Grasp65 Grasp65 in Drosophila melanogaster

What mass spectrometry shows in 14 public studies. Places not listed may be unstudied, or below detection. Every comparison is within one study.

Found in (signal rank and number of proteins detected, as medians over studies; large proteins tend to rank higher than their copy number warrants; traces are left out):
* male accessory gland [rank 560 of 1500 (1 study)]
* prepupa [rank 1300 of 6900 (1 study)]
* testis [rank 1400 of 5700 (1 study)]
* midgut [rank 870 of 1900 (2 studies, 770 to 970)]
* head [rank 1500 of 5300 (3 studies, 450 to 1800)]
* S2R+ cells [rank 1700 of 4200 (1 study)]
* flight muscle [rank 1200 of 2200 (1 study)]
* whole body [rank 1900 of 4900 (2 studies, 1400 to 2400)]

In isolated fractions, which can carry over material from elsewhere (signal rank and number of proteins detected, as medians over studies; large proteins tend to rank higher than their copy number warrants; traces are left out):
* L2-4 cells, cytoplasm [rank 770 of 3300 (1 study)]
* L2-4 cells, membranes [rank 1100 of 3900 (1 study)]

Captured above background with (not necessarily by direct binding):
* cytosolic V5-TurboID vs lacZ without TurboID [NeutrAvidin pull-downs of biotinylated proteins from fat body of Drosophila melanogaster larvae 6 h after wing imaginal disc ablation]: 12-fold (n=3)
* cytosolic V5-TurboID vs lacZ without TurboID [NeutrAvidin pull-downs of biotinylated proteins from fat body of Drosophila melanogaster larvae 0 h after wing imaginal disc ablation]: 39-fold (n=3)
* cytosolic V5-TurboID vs lacZ without TurboID [NeutrAvidin pull-downs of biotinylated proteins from fat body of non-ablated Drosophila melanogaster larvae, sampled at the 0 h time point]: 27-fold (n=3)
* active TurboID-Rab2 Q65L vs inactive TurboID-Rab2 S20N [streptavidin pull-downs of biotinylated proteins from flies with pan-neuronal expression of TurboID-Rab2]: 3.6-fold (n=4)